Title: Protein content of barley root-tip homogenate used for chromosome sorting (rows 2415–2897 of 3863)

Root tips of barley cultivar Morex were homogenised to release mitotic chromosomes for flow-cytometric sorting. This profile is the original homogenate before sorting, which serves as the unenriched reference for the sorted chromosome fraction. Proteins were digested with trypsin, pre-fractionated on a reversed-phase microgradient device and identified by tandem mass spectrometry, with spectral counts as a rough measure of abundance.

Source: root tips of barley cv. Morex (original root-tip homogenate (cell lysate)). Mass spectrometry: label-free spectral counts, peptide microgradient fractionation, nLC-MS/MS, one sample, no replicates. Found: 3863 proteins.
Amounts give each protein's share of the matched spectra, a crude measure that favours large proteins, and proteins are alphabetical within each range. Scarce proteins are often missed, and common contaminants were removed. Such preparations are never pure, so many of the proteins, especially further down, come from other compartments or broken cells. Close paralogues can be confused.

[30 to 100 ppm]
Uncharacterized protein (A0A287DU90); Uncharacterized protein (A0A287DWU8); Uncharacterized protein (A0A287DWX9); ETF domain-containing protein (A0A287E1E2); ETF domain-containing protein (A0A287E1F6); Cytosine-specific methyltransferase (A0A287ECT8); Peptidyl-prolyl cis-trans isomerase (A0A287EF04); Peptidyl-prolyl cis-trans isomerase (A0A287EF15); Peptidyl-prolyl cis-trans isomerase (A0A287EF32); Peptidyl-prolyl cis-trans isomerase (A0A287EF60); PUM-HD domain-containing protein (A0A287EHZ0); PUM-HD domain-containing protein (A0A287EHZ9); PUM-HD domain-containing protein (A0A287EI10); PUM-HD domain-containing protein (A0A287EI12); PUM-HD domain-containing protein (A0A287EI25); Uncharacterized protein (A0A287EJX2); Uncharacterized protein (A0A287EJX8); Uncharacterized protein (A0A287EJY0); Uncharacterized protein (A0A287EJY7); Uncharacterized protein (A0A287EJZ9); Uncharacterized protein (A0A287EK05); Uncharacterized protein (A0A287EK11); Uncharacterized protein (A0A287EK21); CULLIN_2 domain-containing protein (A0A287EU86); AIG1-type G domain-containing protein (A0A287EVK3); AIG1-type G domain-containing protein (A0A287EVM0).
CYTOSOL_AP domain-containing protein (A0A287EW45); CYTOSOL_AP domain-containing protein (A0A287EW53); CYTOSOL_AP domain-containing protein (A0A287EW72); Uncharacterized protein (A0A287F5K5); Uncharacterized protein (A0A287F7D0); Uncharacterized protein (A0A287F7D4); WD_REPEATS_REGION domain-containing protein (A0A287F7E0); WD_REPEATS_REGION domain-containing protein (A0A287F7E9); Uncharacterized protein (A0A287F7H0); WD_REPEATS_REGION domain-containing protein (A0A287F7H5); Alpha-galactosidase (A0A287FC46); Alpha-galactosidase (A0A287FC63); Acyl carrier protein (A0A287FRJ3); Acyl carrier protein (A0A287FRJ4); Flavodoxin-like domain-containing protein (A0A287G0K7); Flavodoxin-like domain-containing protein (A0A287G0K8); Flavodoxin-like domain-containing protein (A0A287G0K9); Structural maintenance of chromosomes protein (A0A287G1S9); Structural maintenance of chromosomes protein (A0A287G1T0); Structural maintenance of chromosomes protein (A0A287G1T2); Structural maintenance of chromosomes protein (A0A287G1T7); Structural maintenance of chromosomes protein (A0A287G1T8); Structural maintenance of chromosomes protein (A0A287G1U1); Structural maintenance of chromosomes protein (A0A287G1V4); Structural maintenance of chromosomes protein (A0A287G1V5); Structural maintenance of chromosomes protein (A0A287G1V6).
Proline iminopeptidase (A0A287GBG3); HABP4_PAI-RBP1 domain-containing protein (A0A287GGQ2); Uncharacterized protein (A0A287GKJ5); Uncharacterized protein (A0A287GKK0); Uncharacterized protein (A0A287GKL3); Uncharacterized protein (A0A287GKL9); UBIQUITIN_CONJUGAT_2 domain-containing protein (A0A287GLA0); UBIQUITIN_CONJUGAT_2 domain-containing protein (A0A287GLA4); UBIQUITIN_CONJUGAT_2 domain-containing protein (A0A287GLB5); UBIQUITIN_CONJUGAT_2 domain-containing protein (A0A287GLB8); Putative rRNA methyltransferase (A0A287GN28); Putative rRNA methyltransferase (A0A287GN39); Uncharacterized protein (A0A287GQR7); Uncharacterized protein (A0A287GQT5); Uncharacterized protein (A0A287GQT9); Uncharacterized protein (A0A287GQU9); Uncharacterized protein (A0A287GQX2); Uncharacterized protein (A0A287GQX6); Uncharacterized protein (A0A287GQX7); Uncharacterized protein (A0A287GU38); Uncharacterized protein (A0A287H1F1); Uncharacterized protein (A0A287H1H0); Uncharacterized protein (A0A287H1H5); Glucose-6-phosphate 1-dehydrogenase (A0A287H1Q3); Glucose-6-phosphate 1-dehydrogenase (A0A287H1Q6); Glucose-6-phosphate 1-dehydrogenase (A0A287H1R3).
Glucose-6-phosphate 1-dehydrogenase (A0A287H1T2); Glucose-6-phosphate 1-dehydrogenase (A0A287H1T5); Glucose-6-phosphate 1-dehydrogenase (A0A287H1U0); Glucose-6-phosphate 1-dehydrogenase (A0A287H1W8); S1 motif domain-containing protein (A0A287H5G8); DAHP_synth_1 domain-containing protein (A0A287H743); DAHP_synth_1 domain-containing protein (A0A287H766); Stress-response A/B barrel domain-containing protein (A0A287HL12); Stress-response A/B barrel domain-containing protein (A0A287HL55); Stress-response A/B barrel domain-containing protein (A0A287HLC9); Stress-response A/B barrel domain-containing protein (A0A287HLD6); Uncharacterized protein (A0A287HN36); Uncharacterized protein (A0A287HND5); Uncharacterized protein (A0A287HNE1); PCI domain-containing protein (A0A287HNX4); PCI domain-containing protein (A0A287HP76); Importin N-terminal domain-containing protein (A0A287I9Q8); Uncharacterized protein (A0A287IF50); RRF domain-containing protein (A0A287IQI4); RRF domain-containing protein (A0A287IQL6); RRF domain-containing protein (A0A287IQN9); RRF domain-containing protein (A0A287IQP3); BP28CT domain-containing protein (A0A287J355); V-type proton ATPase subunit G (A0A287J7G9); Aminomethyltransferase (A0A287J8S5); Uncharacterized protein (A0A287JEI4).
Uncharacterized protein (A0A287JER2); Uncharacterized protein (A0A287JER6); Uncharacterized protein (A0A287JEU6); Glutamine synthetase (A0A287JFR5); Glutamine synthetase (A0A287JFS1); Glutamine synthetase (A0A287JFT0); Glutamine synthetase (A0A287JFT5); Glutamine synthetase (A0A287JFX0); Glutamine synthetase (A0A287JFY0); Glutamine synthetase (A0A287JFZ0); Uncharacterized protein (A0A287JHN8); Uncharacterized protein (A0A287JHQ6); Uncharacterized protein (A0A287JHW0); Uncharacterized protein (A0A287JJS5); Uncharacterized protein (A0A287JJU0); Uncharacterized protein (A0A287JJX1); Uncharacterized protein (A0A287JJX6); Uncharacterized protein (A0A287JK12); Uncharacterized protein (A0A287JK35); Clathrin light chain (A0A287JMQ9); Clathrin light chain (A0A287JMT4); Peroxidase (A0A287JSW9); Uncharacterized protein (A0A287K3K6); Uncharacterized protein (A0A287K632); Uncharacterized protein (A0A287K640); Uncharacterized protein (A0A287K666).
Uncharacterized protein (A0A287K671); Uncharacterized protein (A0A287KBA4); Uncharacterized protein (A0A287KBG0); Lipase_GDSL domain-containing protein (A0A287KJJ5); Uncharacterized protein (A0A287KJR0); Uncharacterized protein (A0A287KQ15); WD_REPEATS_REGION domain-containing protein (A0A287KRA4); WD_REPEATS_REGION domain-containing protein (A0A287KRA6); WD_REPEATS_REGION domain-containing protein (A0A287KRA8); WD_REPEATS_REGION domain-containing protein (A0A287KRB6); HTH La-type RNA-binding domain-containing protein (A0A287KSJ9); HTH La-type RNA-binding domain-containing protein (A0A287KSK2); Uncharacterized protein (A0A287KSL1); HTH La-type RNA-binding domain-containing protein (A0A287KSM0); HTH La-type RNA-binding domain-containing protein (A0A287KSM7); HTH La-type RNA-binding domain-containing protein (A0A287KSM9); HTH La-type RNA-binding domain-containing protein (A0A287KSN1); HTH La-type RNA-binding domain-containing protein (A0A287KSN7); Uncharacterized protein (A0A287KSN9); HTH La-type RNA-binding domain-containing protein (A0A287KSP5); Peroxiredoxin (A0A287KSU3); MPN domain-containing protein (A0A287KSV7); Importin N-terminal domain-containing protein (A0A287L5S7); Pyruvate kinase (A0A287L8G8); Pyruvate kinase (A0A287L8H9); Pyruvate kinase (A0A287L8J4).
UBIQUITIN_CONJUGAT_2 domain-containing protein (A0A287LA57); Protein kinase domain-containing protein (A0A287LFN6); Protein kinase domain-containing protein (A0A287LFN7); Protein kinase domain-containing protein (A0A287LFP0); Protein kinase domain-containing protein (A0A287LFP3); Protein kinase domain-containing protein (A0A287LFQ5); Protein kinase domain-containing protein (A0A287LFQ9); Amidohydro-rel domain-containing protein (A0A287LKL1); Amidohydro-rel domain-containing protein (A0A287LKL2); Tr-type G domain-containing protein (A0A287LLQ8); Tr-type G domain-containing protein (A0A287LLQ9); Uncharacterized protein (A0A287LY20); GOLD domain-containing protein (A0A287LY43); Uncharacterized protein (A0A287LY46); Structural maintenance of chromosomes protein (A0A287M5L3); Structural maintenance of chromosomes protein (A0A287M5L4); Uncharacterized protein (A0A287MAG9); Uncharacterized protein (A0A287MAH5); Uncharacterized protein (A0A287MAI2); Peptidase A1 domain-containing protein (A0A287MHW4); OMPdecase domain-containing protein (A0A287MLZ9); Uncharacterized protein (A0A287MZX6); Threonine dehydratase (A0A287N3I6); Threonine dehydratase (A0A287N3N5); Uncharacterized protein (A0A287NMM0); Uncharacterized protein (A0A287NMM9).
Uncharacterized protein (A0A287NMT5); Uncharacterized protein (A0A287NMU5); Uncharacterized protein (A0A287NN01); Uncharacterized protein (A0A287NN06); Uncharacterized protein (A0A287NN07); Uncharacterized protein (A0A287NN16); Uncharacterized protein (A0A287NTM0); Protein transport protein SEC23 (A0A287NVA7); Protein transport protein SEC23 (A0A287NVF2); Protein transport protein SEC23 (A0A287NVU9); Beta-adaptin-like protein (A0A287NX13); Uncharacterized protein (A0A287NYM9); Uncharacterized protein (A0A287NYN3); MIF4G domain-containing protein (A0A287NYS4); MIF4G domain-containing protein (A0A287NZ18); MIF4G domain-containing protein (A0A287NZM5); Macro domain-containing protein (A0A287NZR0); Peptidase_S9 domain-containing protein (A0A287P333); Peptidase_S9 domain-containing protein (A0A287P338); Peptidase_S9 domain-containing protein (A0A287P3B9); Peptidase_S9 domain-containing protein (A0A287P3C5); WD_REPEATS_REGION domain-containing protein (A0A287P3X4); WD_REPEATS_REGION domain-containing protein (A0A287P3Y0); WD_REPEATS_REGION domain-containing protein (A0A287P439); WD_REPEATS_REGION domain-containing protein (A0A287P4B9); WD_REPEATS_REGION domain-containing protein (A0A287P4C8).
WD_REPEATS_REGION domain-containing protein (A0A287P559); Uncharacterized protein (A0A287PA64); VWFA domain-containing protein (A0A287PC90); VWFA domain-containing protein (A0A287PCD4); VWFA domain-containing protein (A0A287PCQ3); VWFA domain-containing protein (A0A287PDD8); Protein kinase domain-containing protein (A0A287PFD7); Protein kinase domain-containing protein (A0A287PFT1); Uncharacterized protein (A0A287PK81); Uncharacterized protein (A0A287PKC2); Uncharacterized protein (A0A287PQX8); Uncharacterized protein (A0A287PR20); Uncharacterized protein (A0A287PRV5); tRNA-synt_1e domain-containing protein (A0A287PT45); Uncharacterized protein (A0A287PUV6); Uncharacterized protein (A0A287PXJ6); Small nuclear ribonucleoprotein Sm D3 (A0A287Q3J1); Small nuclear ribonucleoprotein Sm D3 (A0A287Q3K0); Uncharacterized protein (A0A287Q4H7); Uncharacterized protein (A0A287Q4U2); Uncharacterized protein (A0A287Q768); Malate dehydrogenase (A0A287Q774); Uncharacterized protein (A0A287Q7D1); Uncharacterized protein (A0A287Q7D6); Uncharacterized protein (A0A287Q7E1); Malate dehydrogenase (A0A287Q7M1).
Uncharacterized protein (A0A287Q834); Uncharacterized protein (A0A287Q838); LisH domain-containing protein (A0A287QB82); Sulfurtransferase (A0A287QD65); Sulfurtransferase (A0A287QD70); Sulfurtransferase (A0A287QD86); Sulfurtransferase (A0A287QD96); Sulfurtransferase (A0A287QDD8); Sulfurtransferase (A0A287QDR0); RRM domain-containing protein (A0A287QLQ9); Metalloenzyme domain-containing protein (A0A287QQ20); Metalloenzyme domain-containing protein (A0A287QQF3); PlsC domain-containing protein (A0A287QRD3); Uncharacterized protein (A0A287QU13); Uncharacterized protein (A0A287QU16); Uncharacterized protein (A0A287QU38); Uncharacterized protein (A0A287QUE9); Uncharacterized protein (A0A287QUJ9); Dihydrolipoamide acetyltransferase component of pyruvate dehydrogenase complex (A0A287QVU9); Dihydrolipoamide acetyltransferase component of pyruvate dehydrogenase complex (A0A287QW37); Dihydrolipoamide acetyltransferase component of pyruvate dehydrogenase complex (A0A287QWA1); FAD-binding PCMH-type domain-containing protein (A0A287QZ51); Uncharacterized protein (A0A287QZG2); Uncharacterized protein (A0A287R1Y5); Uncharacterized protein (A0A287R1Z6); GFO_IDH_MocA domain-containing protein (A0A287R8N0).
UBIQUITIN_CONJUGAT_2 domain-containing protein (A0A287RAC0); UBIQUITIN_CONJUGAT_2 domain-containing protein (A0A287RAF7); Aminotran_5 domain-containing protein (A0A287RBE1); AA_TRNA_LIGASE_II domain-containing protein (A0A287RGK8); PKS_ER domain-containing protein (A0A287RGN1); AA_TRNA_LIGASE_II domain-containing protein (A0A287RGP3); AA_TRNA_LIGASE_II domain-containing protein (A0A287RGP8); AA_TRNA_LIGASE_II domain-containing protein (A0A287RGT2); AA_TRNA_LIGASE_II domain-containing protein (A0A287RGT7); AA_TRNA_LIGASE_II domain-containing protein (A0A287RH05); AA_TRNA_LIGASE_II domain-containing protein (A0A287RH25); Uncharacterized protein (A0A287RH34); PKS_ER domain-containing protein (A0A287RH67); ATP-dependent 6-phosphofructokinase (A0A287RKH9); ATP-dependent 6-phosphofructokinase (A0A287RKJ5); WD_REPEATS_REGION domain-containing protein (A0A287RL62); Uncharacterized protein (A0A287RV41); Uncharacterized protein (A0A287RVL7); Uncharacterized protein (A0A287RXJ3); Alba domain-containing protein (A0A287S2I9); U2 snRNP auxiliary factor large subunit (A0A287S7H2); U2 snRNP auxiliary factor large subunit (A0A287S7S3); Ornithine aminotransferase (A0A287S9I8); Ornithine aminotransferase (A0A287S9Q0); GOLD domain-containing protein (A0A287SBF2); YTH domain-containing protein (A0A287SK42).
YTH domain-containing protein (A0A287SK45); Glycosyltransferase (A0A287SK81); YTH domain-containing protein (A0A287SK93); TOG domain-containing protein (A0A287SSS2); ETF domain-containing protein (A0A287SW63); ETF domain-containing protein (A0A287SW71); ETF domain-containing protein (A0A287SW74); FRIGIDA-like protein (A0A287T052); Ubiquitin-like domain-containing protein (A0A287T5D9); Ubiquitin-like domain-containing protein (A0A287T5E3); Ubiquitin-like domain-containing protein (A0A287T5E9); Ubiquitin-like domain-containing protein (A0A287T5M1); Ubiquitin-like domain-containing protein (A0A287T5N1); Uncharacterized protein (A0A287T7Q2); Uncharacterized protein (A0A287T7Q5); Uncharacterized protein (A0A287T7Y2); Uncharacterized protein (A0A287T7Z0); Uncharacterized protein (A0A287T7Z2); Uncharacterized protein (A0A287T7Z5); Uncharacterized protein (A0A287T7Z7); Uncharacterized protein (A0A287T801); Uncharacterized protein (A0A287T808); SWIB domain-containing protein (A0A287TEF2); Uncharacterized protein (A0A287TPY0); Uncharacterized protein (A0A287TQ18); Uncharacterized protein (A0A287TQ27).
Uncharacterized protein (A0A287TQ60); Uncharacterized protein (A0A287TQ65); Uncharacterized protein (A0A287TQE3); Uncharacterized protein (A0A287TQE8); UBA domain-containing protein (A0A287TUA1); Uncharacterized protein (A0A287TUA9); Uncharacterized protein (A0A287TUE1); Uncharacterized protein (A0A287TUX2); Uncharacterized protein (A0A287U0C3); KH domain-containing protein (A0A287U0L1); Uncharacterized protein (A0A287U157); Cytochrome b-c1 complex subunit Rieske mitochondrial (A0A287U5B3); Cytochrome b-c1 complex subunit Rieske mitochondrial (A0A287U5H6); Cytochrome b-c1 complex subunit Rieske mitochondrial (A0A287U5I1); Cytochrome b-c1 complex subunit Rieske mitochondrial (A0A287U5I5); Cytochrome b-c1 complex subunit Rieske mitochondrial (A0A287U5K4); Cytochrome b-c1 complex subunit Rieske mitochondrial (A0A287U5W0); Proline iminopeptidase (A0A287U7R9); Uncharacterized protein (A0A287UAA3); Uncharacterized protein (A0A287UJF7); Uncharacterized protein (A0A287UVR8); Uncharacterized protein (A0A287UVV6); Uncharacterized protein (A0A287UW89); Cytochrome b5 heme-binding domain-containing protein (A0A287V000); Transmembrane 9 superfamily member (A0A287V156); Transmembrane 9 superfamily member (A0A287V1K8).
Uncharacterized protein (A0A287VB74); Uncharacterized protein (A0A287VBC2); Uncharacterized protein (A0A287VBD4); Acetyltransferase component of pyruvate dehydrogenase complex (A0A287VCI8); Mitochondrial pyruvate carrier (A0A287VCZ7); Mitochondrial pyruvate carrier (A0A287VD47); Thioredoxin domain-containing protein (A0A287VRY1); Thioredoxin domain-containing protein (A0A287VRY6); Proteasome subunit alpha type (A0A287VTN2); Uncharacterized protein (A0A287VUZ1); Uncharacterized protein (A0A287VVL5); Uncharacterized protein (A0A287VXN7); Uncharacterized protein (A0A287VY54); Uncharacterized protein (A0A287VY81); Uncharacterized protein (A0A287VY87); Uncharacterized protein (A0A287VZ33); 3-oxoacyl-[acyl-carrier-protein] synthase (A0A287VZ53); PKS_KS domain-containing protein (A0A287VZ80); PKS_KS domain-containing protein (A0A287VZ99); 3-oxoacyl-[acyl-carrier-protein] synthase (A0A287VZT5); Phosphoacetylglucosamine mutase (A0A287W5B1); Phosphoacetylglucosamine mutase (A0A287W5H9); Uncharacterized protein (A0A287WJA3); Uncharacterized protein (A0A287WJH4); NTF2 domain-containing protein (A0A287WJQ6); Methionine aminopeptidase 2 (A0A287WL25).
Uncharacterized protein (A0A287WL26); Methionine aminopeptidase 2 (A0A287WL28); Uncharacterized protein (A0A287WL31); Uncharacterized protein (A0A287WL35); Uncharacterized protein (A0A287WL38); Uncharacterized protein (A0A287WL44); Methionine aminopeptidase 2 (A0A287WL46); Uncharacterized protein (A0A287WL70); Methionine aminopeptidase 2 (A0A287WLB8); Uncharacterized protein (A0A287WLD5); Uncharacterized protein (A0A287WLD9); Superoxide dismutase (A0A287WNG9); Superoxide dismutase (A0A287WNI0); Uncharacterized protein (A0A287WRA6); MSP domain-containing protein (A0A287WTN6); DNA topoisomerase I (A0A287WTW2); DNA topoisomerase I (A0A287WTW7); TOPEUc domain-containing protein (A0A287WTX7); TOPEUc domain-containing protein (A0A287WU22); DNA topoisomerase I (A0A287WU52); Uncharacterized protein (A0A287WZ94); Uncharacterized protein (A0A287X358); Uncharacterized protein (A0A287X367); Uncharacterized protein (A0A287X3F8); Uncharacterized protein (A0A287X3I4); Uncharacterized protein (A0A287X3J4).
Uncharacterized protein (A0A287XB15); Replication factor C subunit 1 (A0A287XB98); Replication factor C subunit 1 (A0A287XBB0); Replication factor C subunit 1 (A0A287XBC4); Replication factor C subunit 1 (A0A287XBJ0); Replication factor C subunit 1 (A0A287XBJ5); Peroxiredoxin (A0A287XCN1); Uncharacterized protein (A0A287XGZ0); Uncharacterized protein (A0A287XGZ4); Uncharacterized protein (A0A287XH32); Uncharacterized protein (A0A287XH38); Uncharacterized protein (A0A287XH72); Uncharacterized protein (A0A287XH77); Uncharacterized protein (A0A287XHA8); Uncharacterized protein (A0A287XWN6); Uncharacterized protein (A0A287XWS5); S5 DRBM domain-containing protein (A0A287XWV4); Uncharacterized protein (A0A287XWY0); S5 DRBM domain-containing protein (A0A287XX09); Predicted protein (F2CPL4); Trafficking protein particle complex subunit (F2CSY5); Cytochrome b-c1 complex subunit Rieske mitochondrial (F2CYU4); Predicted protein (F2D6E9); Predicted protein (F2DA07); Predicted protein (F2DAL6); Ubiquitin receptor RAD23 (F2DQX5).
Predicted protein (LOC123395148); Predicted protein (LOC123395209); GFO_IDH_MocA domain-containing protein (LOC123395506); Predicted protein (LOC123395686); AA_TRNA_LIGASE_II domain-containing protein (LOC123397175); RRM domain-containing protein (LOC123400214); Predicted protein (LOC123401568); zf-Tim10_DDP domain-containing protein (LOC123403623); ornithine carbamoyltransferase (LOC123403689); Sulfite oxidase (LOC123406965); Methionine aminopeptidase 2 (LOC123407348); Proteasome subunit alpha type (LOC123408052); CTLH domain-containing protein (LOC123410003); DNA topoisomerase I (LOC123410275); Succinate dehydrogenase [ubiquinone] iron-sulfur subunit mitochondrial (LOC123411184); Predicted protein (LOC123411877); DUF7725 domain-containing protein (LOC123412578); UDP-sugar pyrophosphorylase (LOC123413667); FACT complex subunit (LOC123424502); Predicted protein (LOC123426176); AA_kinase domain-containing protein (LOC123427570); RCC1-like domain-containing protein (LOC123428018); Non-specific serine/threonine protein kinase (LOC123430979); SGNH_hydro domain-containing protein (LOC123443146); WD_REPEATS_REGION domain-containing protein (LOC123443403); Predicted protein (LOC123443424).
Pentacotripeptide-repeat region of PRORP domain-containing protein (LOC123443883); Ribokinase (LOC123444041); Predicted protein (LOC123444430); Uricase (LOC123444818); Structural maintenance of chromosomes protein (LOC123445020); Predicted protein (LOC123445070); RNA helicase (LOC123445166); Beta-adaptin-like protein (LOC123448610); Predicted protein (LOC123449621); cysteine--tRNA ligase (LOC123449680); Predicted protein (LOC123451838); 1-acylglycerol-3-phosphate O-acyltransferase (LOC123451990); Predicted protein (LOC123452188); cysteine desulfurase (LOC123452432); TOG domain-containing protein (M0UPR9); Metalloenzyme domain-containing protein (M0UX64); U2 snRNP auxiliary factor large subunit (M0V209); ATP synthase subunit d mitochondrial (M0VBA1); Amidohydro-rel domain-containing protein (M0VEE6); Reticulon-like protein (M0VFE3); Reticulon-like protein (M0VFE4); V-type proton ATPase subunit G (M0VH97); Uncharacterized protein (M0VMP1); Ornithine aminotransferase (M0VPQ3); S5 DRBM domain-containing protein (M0VRE4); MPN domain-containing protein (M0VU98).
Lipase_GDSL domain-containing protein (M0VZB7); Glutamine synthetase (M0WRL0); Uncharacterized protein (M0XA31); Uncharacterized protein (M0XA32); Uncharacterized protein (M0XIV0); RuvB-like helicase (M0XKG5); Uncharacterized protein (M0XWK0); Uncharacterized protein (M0Y182); AIG1-type G domain-containing protein (M0Y504); Succinate dehydrogenase [ubiquinone] iron-sulfur subunit mitochondrial (M0Y6W8); Sulfurtransferase (M0Y7M1); Uncharacterized protein (M0YJS4); Uncharacterized protein (M0YMH3); Proline iminopeptidase (M0YTH4); Glutamate--cysteine ligase (M0Z9Y8).